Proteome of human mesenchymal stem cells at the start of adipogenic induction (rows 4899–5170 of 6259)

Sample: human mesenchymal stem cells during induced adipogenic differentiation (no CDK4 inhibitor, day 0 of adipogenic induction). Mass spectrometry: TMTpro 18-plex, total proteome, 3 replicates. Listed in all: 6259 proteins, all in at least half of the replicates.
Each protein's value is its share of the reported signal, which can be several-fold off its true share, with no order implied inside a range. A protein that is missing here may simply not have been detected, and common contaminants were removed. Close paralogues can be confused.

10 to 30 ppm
gene,accession
AASDH,Q4L235
ABCA13,Q86UQ4
ABCB6,Q9NP58
ABCC4,O15439
ACACB,O00763
ACADS,P16219
ALAD,P13716
ANAPC2,Q9UJX6
ANKRD13A,Q8IZ07
AP3M2,P53677
ARHGAP32,A7KAX9
ARMC10,Q8N2F6
ATP2B2,Q01814
ATPAF2,Q8N5M1
B4GALT2,O60909
BLTP3A,Q6BDS2
BMP1,P13497
BOD1,Q96IK1
BOLA3,Q53S33
BRD4,O60885
BRPF1,P55201
BUD13,Q9BRD0
C1orf43,Q9BWL3
C8orf82,Q6P1X6
CADPS,Q9ULU8
CAP2,P40123
CAPN15,O75808
CCDC51,Q96ER9
CCM2,Q9BSQ5
CCNL1,Q9UK58
CCNL2,Q96S94
CDC42EP3,Q9UKI2
CDKN1A,P38936
CEBPD,P49716
CEP43,O95684
CHCHD5,Q9BSY4
CIAO1,O76071
CLGN,O14967
CLNS1A,P54105
CMBL,Q96DG6
CNNM3,Q8NE01
CNPY4,Q8N129
CNTNAP1,P78357
COA5,Q86WW8
COASY,Q13057
COLEC12,Q5KU26
COPS7B,Q9H9Q2
CPAP,Q9HC77
CSTF2T,Q9H0L4
CUSTOS,Q96C57
DCAF1,Q9Y4B6
DCAF10,Q5QP82
DCAF5,Q96JK2
DCAF8,Q5TAQ9
DCP1A,Q9NPI6
DDHD1,Q8NEL9
DENND5B,Q6ZUT9
DHFR,P00374
DHX33,Q9H6R0
DIPK2A,Q8NDZ4
DLG1,Q12959
DNAAF2,Q9NVR5
DNAJB5,O75953
DNAJC25,Q9H1X3
DNPH1,O43598
DOCK6,Q96HP0
DPH3,Q96FX2
DTNB,O60941
EIF2AK1,Q9BQI3
ELP6,Q0PNE2
EPHB1,P54762
EPHB4,P54760
ETFRF1,Q6IPR1
EXOSC6,Q5RKV6
FAM111A,Q96PZ2
FAM118B,Q9BPY3
FBXL15,Q9H469
FBXO3,Q9UK99
FBXW2,Q9UKT8
FKBP2,P26885
FNTA,P49354
FUCA2,Q9BTY2
GDPD1,Q8N9F7
GGA2,Q9UJY4
GGT5,P36269
GHDC,Q8N2G8
GJA1,P17302
GK5,Q6ZS86
GMIP,Q9P107
GMPPA,Q96IJ6
GNL2,Q13823
GOLGA7,Q7Z5G4
GORAB,Q5T7V8
GPAT3,Q53EU6
GRK6,P43250
GSKIP,Q9P0R6
GSTM2,P28161
GSTM5,P46439
GTF2A1,P52655
GTF3C5,Q9Y5Q8
GTPBP2,Q9BX10
GTPBP3,Q969Y2
HAUS2,Q9NVX0
HAUS5,O94927
HAUS8,Q9BT25
HDAC2,Q92769
HHIP,Q96QV1
HIRA,P54198
HMG20A,Q9NP66
HNMT,P50135
HPS3,Q969F9
HSP90AB4P,Q58FF6
IFT122,Q9HBG6
INTS11,Q5TA45
INTS6L,Q5JSJ4
JAK2,O60674
JAM3,Q9BX67
JMY,Q8N9B5
KDSR,Q06136
LAPTM4A,Q15012
LOXL3,P58215
LPCAT4,Q643R3
LRP11,Q86VZ4
LRRC41,Q15345
LRWD1,Q9UFC0
MAP2K7,O14733
MAP3K2,Q9Y2U5
MBIP,Q9NS73
MDK,P21741
MEAK7,Q6P9B6
MED13L,Q71F56
MED14,O60244
MGST3,O14880
MIEN1,Q9BRT3
MLF2,Q15773
MMAB,Q96EY8
MON1B,Q7L1V2
MPG,P29372
MRPL19,P49406
MRPL43,Q8N983
MRPL9,Q9BYD2
MRPS18B,Q9Y676
MTMR12,Q9C0I1
MTMR3,Q13615
MTSS1,O43312
MYH11,P35749
MZT1,Q08AG7
NACC1,Q96RE7
NAGPA,Q9UK23
NAXE,Q8NCW5
NDUFA5,Q16718
NEK7,Q8TDX7
NELFCD,Q8IXH7
NELFE,P18615
NFAT5,O94916
NHERF1,O14745
NIT1,Q86X76
NMT2,O60551
NUDT3,O95989
OAF,Q86UD1
OGN,P20774
OLFML3,Q9NRN5
P3H2,Q8IVL5
PAN2,Q504Q3
PARPBP,Q9NWS1
PCDHGC3,Q9UN70
PHF6,Q8IWS0
PHF8,Q9UPP1
PHKA2,P46019
PI4KB,Q9UBF8
PITPNM1,O00562
PLEKHF1,Q96S99
PLEKHM2,Q8IWE5
PLS1,Q14651
PLXND1,Q9Y4D7
POLA2,Q14181
POLD3,Q15054
POLRMT,O00411
POMP,Q9Y244
POTEF,A5A3E0
PPP4C,P60510
PRKAB1,Q9Y478
PRKAB2,O43741
PRKD2,Q9BZL6
PRMT7,Q9NVM4
PRMT9,Q6P2P2
PRTFDC1,Q9NRG1
PSMB10,P40306
PSMG3,Q9BT73
PTBP3,O95758
PTCD1,O75127
PTGR2,Q8N8N7
PTPN22,Q9Y2R2
PUS10,Q3MIT2
RAB21,Q9UL25
RAB22A,Q9UL26
RABEPK,Q7Z6M1
RAD1,O60671
RALGDS,Q12967
RBBP9,O75884
RELL1,Q8IUW5
RENBP,P51606
RGPD8,O14715
RGS19,P49795
RIDA,P52758
RIN2,Q8WYP3
RIPK2,O43353
RNF10,Q8N5U6
RNGTT,O60942
RPA3,P35244
RPP40,O75818
RUBCN,Q92622
S100A3,P33764
S100P,P25815
SEC14L3,Q9UDX4
SH3BP5,O60239
SHCBP1,Q8NEM2
SIRT6,Q8N6T7
SIX4,Q9UIU6
SKI,P12755
SLC23A2,Q9UGH3
SLC25A1,P53007
SLC4A4,Q9Y6R1
SLX4,Q8IY92
SMARCA1,P28370
SMYD2,Q9NRG4
SNX29,Q8TEQ0
SNX30,Q5VWJ9
SPAST,Q9UBP0
SPCS3,P61009
SPG21,Q9NZD8
SPIRE1,Q08AE8
SPOUT1,Q5T280
SPPL2B,Q8TCT7
SSR3,Q9UNL2
STEAP3,Q658P3
STOML1,Q9UBI4
STRIP2,Q9ULQ0
SYF2,O95926
TANGO6,Q9C0B7
TARS3,A2RTX5
TDP1,Q9NUW8
TFPI2,P48307
THUMPD3,Q9BV44
TNFRSF10A,O00220
TNK2,Q07912
TP53I11,O14683
TRABD,Q9H4I3
TRIM47,Q96LD4
TRMT112,Q9UI30
TRPS1,Q9UHF7
TSPAN14,Q8NG11
TUBB3,Q13509
TWSG1,Q9GZX9
TXNDC11,Q6PKC3
UBA7,P41226
UBAP1,Q9NZ09
UBE2D4,Q9Y2X8
UBL7,Q96S82
UBXN1,Q04323
UIMC1,Q96RL1
ULBP3,Q9BZM4
USP48,Q86UV5
UTP23,Q9BRU9
VAMP3,Q15836
VTA1,Q9NP79
XAF1,Q6GPH4
YJU2,Q9BW85
ZCCHC2,Q9C0B9
ZDHHC20,Q5W0Z9
ZER1,Q7Z7L7
ZNF865,P0CJ78